A0A8D0ZBJ9 (Hydroxysteroid dehydrogenase-like protein 2), Sus scrofa

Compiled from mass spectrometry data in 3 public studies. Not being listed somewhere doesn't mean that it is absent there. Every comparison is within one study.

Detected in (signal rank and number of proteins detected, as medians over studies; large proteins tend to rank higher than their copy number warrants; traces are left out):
- heart | no. 220 of 1400 (1 study)
- sperm | no. 350 of 1300 (1 study)

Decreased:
- 240 days vs 60 days of age [backfat of Ningxiang barrow pigs]: 1.5× (n=3)
- 360 days vs 60 days of age [backfat of Ningxiang barrow pigs]: 1.7× (n=3)